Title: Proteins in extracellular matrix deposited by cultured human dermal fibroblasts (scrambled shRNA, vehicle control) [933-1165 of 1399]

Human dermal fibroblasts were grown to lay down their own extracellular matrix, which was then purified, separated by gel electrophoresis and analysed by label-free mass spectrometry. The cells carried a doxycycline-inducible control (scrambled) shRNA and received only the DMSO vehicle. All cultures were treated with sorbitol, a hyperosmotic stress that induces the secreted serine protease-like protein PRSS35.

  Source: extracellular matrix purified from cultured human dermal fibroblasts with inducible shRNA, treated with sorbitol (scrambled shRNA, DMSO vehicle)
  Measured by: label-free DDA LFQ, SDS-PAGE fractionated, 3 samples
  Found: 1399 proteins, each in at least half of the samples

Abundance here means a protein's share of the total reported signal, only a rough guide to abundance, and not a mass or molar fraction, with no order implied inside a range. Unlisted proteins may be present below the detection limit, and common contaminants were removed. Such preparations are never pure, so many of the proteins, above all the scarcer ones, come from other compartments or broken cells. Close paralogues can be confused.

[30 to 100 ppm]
Symbol	Accession	Known location
AATF	Q9NY61	nucleus and nucleolus
ABCD1	P33897	peroxisome and mitochondrion
ADAMTS1	Q9UHI8	secreted and extracellular space
ADH5	P11766	cytoplasm
AHCTF1	Q8WYP5	cytoplasm and nucleus
APLP2	Q06481	cell membrane and nucleus
APMAP	Q9HDC9	membrane
APOL2	Q9BQE5	cytoplasm
ARMC9	Q7Z3E5	cytoplasm and cytoskeleton
ATIC	P31939	cytoplasm and cytosol
ATP6V1H	Q9UI12	cytoplasmic vesicle and clathrin-coated vesicle membrane
BASP1	P80723	cell membrane and cell projection
BCS1L	Q9Y276	mitochondrion
CAD	P27708	cytoplasm and nucleus
CCDC90B	Q9GZT6	mitochondrion
CD151	P48509	cell membrane
CD248	Q9HCU0	membrane
CDK5RAP3	Q96JB5	endoplasmic reticulum and cytoplasm
CLDND1	Q9NY35	cell junction and tight junction
COL3A1	P02461	secreted and extracellular space
CORO1C	Q9ULV4	cell membrane and cell projection
COX15	Q7KZN9	mitochondrion
CPM	P14384	cell membrane
CTTN	Q14247	cytoplasm and cytoskeleton
CYFIP1/CYFIP2	Q7L576	cytoplasm and perinuclear region
DCAF13	Q9NV06	nucleus and nucleolus
DHCR24	Q15392	endoplasmic reticulum and Golgi
DHRS7B	Q6IAN0	endoplasmic reticulum
DIPK2A	Q8NDZ4	cytoplasmic vesicle and copi-coated vesicle
DNAJA1	P31689	membrane and cytoplasm
DPY19L1	Q2PZI1	endoplasmic reticulum
DST	Q03001	cytoplasm and cytoskeleton
ECE1	P42892	cell membrane
ECSIT	Q9BQ95	cytoplasm and nucleus
EEPD1	Q7L9B9	
EIF3A	Q14152	cytoplasm
ELAVL1	Q15717	cytoplasm and nucleus
ENDOD1	O94919	secreted
EPB41L2	O43491	cytoplasm and cytoskeleton
ERGIC1	Q969X5	endoplasmic reticulum and Golgi
ERMP1	Q7Z2K6	endoplasmic reticulum
FADS2	O95864	endoplasmic reticulum
FAS	P25445	cell membrane and membrane raft
FBLN1	P23142	secreted and extracellular space
FGF2	P09038	secreted and nucleus
FKBP10	Q96AY3	endoplasmic reticulum
FYTTD1	Q96QD9	nucleus and nucleoplasm
GCN1	Q92616	cytoplasm
GLS	O94925	mitochondrion and cytoplasm
GNL3	Q9BVP2	nucleus and nucleolus
GOLGA2	Q08379	Golgi and endoplasmic reticulum
GOLM2	Q6P4E1	membrane
H1-10	Q92522	nucleus and chromosome
HDLBP	Q00341	cytoplasm and nucleus
HSPA2	P54652	cytoplasm and cytoskeleton
HYOU1	Q9Y4L1	endoplasmic reticulum
IARS1	P41252	cytoplasm and cytosol
IFIT2	P09913	cytoplasm and endoplasmic reticulum
IGF2BP2	Q9Y6M1	nucleus and cytoplasm
IMP4	Q96G21	nucleus and nucleolus
INF2	Q27J81	cytoplasm and perinuclear region
ITPRID2	P28290	cytoplasm
JAGN1	Q8N5M9	endoplasmic reticulum
JUP	P14923	cell junction and adherens junction
KIF5B	P33176	cytoplasm and cytoskeleton
KLC1	Q07866	cell projection and growth cone
KRT19	P08727	
LAMB2	P55268	secreted and extracellular space
LAMTOR2	Q9Y2Q5	late endosome membrane and lysosome
LRP10	Q7Z4F1	membrane and coated pit
LTBP2	Q14767	secreted and extracellular space
MAP1B	P46821	cytoplasm and cytoskeleton
MAPK1	P28482	cytoplasm and cytoskeleton
MCOLN1	Q9GZU1	late endosome membrane and lysosome
MCUR1	Q96AQ8	mitochondrion
MRPL13	Q9BYD1	mitochondrion
MRPL14	Q6P1L8	mitochondrion
MRPL24	Q96A35	mitochondrion
MRPL38	Q96DV4	mitochondrion
MRPL9	Q9BYD2	mitochondrion
MRPS25	P82663	mitochondrion
MRPS26	Q9BYN8	mitochondrion
MRPS35	P82673	mitochondrion
MTHFD1	P11586	cytoplasm
MXRA8	Q9BRK3	cell membrane and cell junction
NACA	E9PAV3	cytoplasm and nucleus
NDUFA7	O95182	mitochondrion
NDUFB8	O95169	mitochondrion
NDUFS5	O43920	mitochondrion
NID1	P14543	secreted and extracellular space
NIFK	Q9BYG3	nucleus and nucleolus
NLRX1	Q86UT6	mitochondrion
NOG	Q13253	secreted
NRP1	O14786	secreted and mitochondrion
NUP153	P49790	nucleus and nuclear pore complex
NUP43	Q8NFH3	chromosome and centromere
PCNX3	Q9H6A9	membrane
PDHX	O00330	mitochondrion
PDIA6	Q15084	endoplasmic reticulum and cell membrane
PGM1	P36871	cytoplasm
PIGG	Q5H8A4	endoplasmic reticulum
PIGS	Q96S52	endoplasmic reticulum
PKD2	Q13563	cell projection and cilium membrane
PLCD3	Q8N3E9	membrane and cytoplasm
PML	P29590	nucleus and nucleoplasm
PNN	Q9H307	nucleus and cell junction
POLR2B	P30876	nucleus
POM121C	A8CG34	nucleus and nuclear pore complex
PRKDC	P78527	nucleus and nucleolus
PSMC5	P62195	cytoplasm and nucleus
PSMC6	P62333	cytoplasm and nucleus
PSMD6	Q15008	
RACK1	P63244	cell membrane and cytoplasm
RBBP4	Q09028	nucleus and chromosome
RBM8A	Q9Y5S9	nucleus and cytoplasm
RBMXL1	Q96E39	nucleus
RCN1	Q15293	endoplasmic reticulum
RCN3	Q96D15	endoplasmic reticulum
RDH11	Q8TC12	endoplasmic reticulum
RGS19	P49795	membrane
RND3	P61587	Golgi
RNF170	Q96K19	endoplasmic reticulum
RNH1	P13489	cytoplasm and nucleus
RPL18	Q07020	cytoplasm and cytosol
RPL22	P35268	cytoplasm
RPL3	P39023	nucleus and nucleolus
RRP12	Q5JTH9	nucleus and nucleolus
SACM1L	Q9NTJ5	endoplasmic reticulum and Golgi
SARNP	P82979	nucleus
SCO1	O75880	mitochondrion
SF3B1	O75533	nucleus
SFRP1	Q8N474	secreted
SGCB	Q16585	cell membrane and sarcolemma
SLC16A2	P36021	cell membrane and apical cell membrane
SLC1A4	P43007	membrane and melanosome
SLC29A1	Q99808	basolateral cell membrane and apical cell membrane
SLC5A3	P53794	apical cell membrane and basolateral cell membrane
SLC7A5	Q01650	apical cell membrane and cell membrane
SND1	Q7KZF4	cytoplasm and nucleus
STAG1	Q8WVM7	nucleus and chromosome
STX7	O15400	early endosome membrane
SUGP2	Q8IX01	nucleus
TAGLN2	P37802	
TBL2	Q9Y4P3	
TCP1	P17987	cytoplasm and cytosol
TIMMDC1	Q9NPL8	mitochondrion
TMBIM1	Q969X1	membrane and lysosome
TMED4	Q7Z7H5	endoplasmic reticulum
TMEM115	Q12893	Golgi
TMEM201	Q5SNT2	nucleus and cytoplasm
TMEM30A	Q9NV96	membrane and cell membrane
TMUB1	Q9BVT8	membrane and postsynaptic cell membrane
TPR	P12270	nucleus and nuclear pore complex
TRIOBP	Q9H2D6	nucleus and cytoplasm
UPF1	Q92900	cytoplasm and p-body
XPR1	Q9UBH6	cell membrane
XRCC5	P13010	nucleus and nucleolus
YWHAB	P31946	cytoplasm and melanosome
ZNF512	Q96ME7	nucleus
ZYX	Q15942	cytoplasm and cytoskeleton

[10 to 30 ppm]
Gene name	Accession	Known location
ABCB7	O75027	mitochondrion
ABI3BP	Q7Z7G0	secreted
ALDOA	P04075	cytoplasm and myofibril
APP	P05067	cell membrane and membrane
ARF6	P62330	cytoplasm and cytosol
ARL6IP6	Q8N6S5	nucleus
ARPC1A	Q92747	cytoplasm and cytoskeleton
ATP6V0A2	Q9Y487	cell membrane and endosome membrane
CALD1	Q05682	cytoplasm and cytoskeleton
CLPTM1	O96005	membrane
COPB2	P35606	cytoplasm and cytosol
CPZ	Q66K79	secreted and extracellular space
DCTN1	Q14203	cytoplasm and cytoskeleton
DDRGK1	Q96HY6	endoplasmic reticulum
DDX5	P17844	nucleus and nucleolus
DDX56	Q9NY93	nucleus and nucleolus
DKC1	O60832	nucleus and nucleolus
DNAJB2	P25686	cytoplasm and nucleus
ECI2	O75521	mitochondrion and peroxisome
EIF2S1	P05198	cytoplasm and stress granule
EMC2	Q15006	endoplasmic reticulum
EMC7	Q9NPA0	endoplasmic reticulum
ENPP1	P22413	cell membrane and basolateral cell membrane
EPRS1	P07814	cytoplasm and cytosol
ERP44	Q9BS26	endoplasmic reticulum
FAM3C	Q92520	secreted and cytoplasmic vesicle
FXR1	P51114	cytoplasm and cytoplasmic ribonucleoprotein granule
GSN	P06396	cytoplasm and cytoskeleton
IDH1	O75874	cytoplasm and cytosol
ITPR2	Q14571	endoplasmic reticulum and cytoplasmic vesicle
KRT18	P05783	nucleus and cytoplasm
LPCAT3	Q6P1A2	endoplasmic reticulum
MACROH2A2	Q9P0M6	nucleus and chromosome
MFF	Q9GZY8	mitochondrion and peroxisome
MPZL1	O95297	membrane
MRPL1	Q9BYD6	mitochondrion
MRPL10	Q7Z7H8	mitochondrion
MRPL47	Q9HD33	mitochondrion
MRPS2	Q9Y399	mitochondrion
MRPS7	Q9Y2R9	mitochondrion
NCEH1	Q6PIU2	cell membrane and microsome
NDUFAF1	Q9Y375	mitochondrion
NHERF2	Q15599	endomembrane system and nucleus
NOC3L	Q8WTT2	nucleus and nucleolus
NOC4L	Q9BVI4	nucleus and nucleolus
NUP133	Q8WUM0	nucleus and nuclear pore complex
PAFAH1B3	Q15102	cytoplasm
PC	P11498	mitochondrion
PCDHGC3	Q9UN70	cell membrane
PHGDH	O43175	
PLOD1	Q02809	rough endoplasmic reticulum membrane
PRKCSH	P14314	endoplasmic reticulum
PSAT1	Q9Y617	
PSMC3	P17980	cytoplasm and nucleus
PSMD12	O00232	
QSOX1	O00391	Golgi and secreted
RBM14	Q96PK6	nucleus and nucleolus
SCAMP3	O14828	membrane
SDC1	P18827	membrane and secreted
SLC30A7	Q8NEW0	Golgi and cytoplasmic vesicle
SLC4A2	P04920	apical cell membrane and basolateral cell membrane
SLC67A1	Q96BI1	apical cell membrane
SLC7A1	P30825	cell membrane
SMARCC2	Q8TAQ2	nucleus
SON	P18583	nucleus
SULF1	Q8IWU6	endoplasmic reticulum and Golgi
TMEM126B	Q8IUX1	mitochondrion
TPM4	P67936	cytoplasm and cytoskeleton
VAT1	Q99536	cytoplasm and mitochondrion
VCL	P18206	cell membrane and cell junction
VPS35	Q96QK1	cytoplasm and membrane
XPO1	O14980	cytoplasm and nucleus
ZNF326	Q5BKZ1	nucleus